UPF0716 protein FxsA (fxsA) in Escherichia coli [P37147]

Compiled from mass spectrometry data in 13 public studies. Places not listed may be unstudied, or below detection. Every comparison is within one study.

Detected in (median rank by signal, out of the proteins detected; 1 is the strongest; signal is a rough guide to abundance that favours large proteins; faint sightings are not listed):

cultured cells [rank 960 of 2100 (8 studies, middle half 700 to 1300)]
cultured cells (Escherichia coli with Piromyces finnis) [rank 1100 of 1600 (1 study)]
biofilm [rank 1700 of 2500 (1 study)]

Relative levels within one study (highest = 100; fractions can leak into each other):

fractions of cultured cells: membrane vesicles, gradient fraction 5 100, membrane vesicles, gradient fraction 4 91, membrane vesicles, gradient fraction 3 82, membrane vesicles, gradient fraction 6 77, down to membrane vesicles, gradient fraction 8 38

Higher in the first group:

CP4-57 prophage deletion vs wild type, mid-log in LB, in Escherichia coli BW25113 cultures: 1.6x (n=3)
ssrA deletion vs wild type, mid-log in LB, in Escherichia coli BW25113 cultures: 1.6x (n=3)
CP4-57 prophage deletion vs wild type, mid-log in LB, in Escherichia coli MG1655 cultures: quantified only in ΔCP4-57 (n=3)
editing-deficient IleRS vs wild-type IleRS, both with clpB deletion and valine added, in Escherichia coli K-12 cells: 14x (n=4)
editing-deficient IleRS vs wild-type IleRS, both with clpB deletion and norvaline added, in Escherichia coli K-12 cells: 10x (n=4)
valine added vs no addition, editing-deficient IleRS with clpB deletion, in Escherichia coli K-12 cells: 6.8x (n=4)
norvaline added vs no addition, editing-deficient IleRS with clpB deletion, in Escherichia coli K-12 cells: 5.5x (n=4); this study has 2 more such comparisons

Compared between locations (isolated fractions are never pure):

Tris/Triton X-100-soluble fraction vs Tris-soluble fraction, in Escherichia coli K-12 MG1655 cells grown in LB to early stationary phase: quantified only in Triton-soluble (n=3)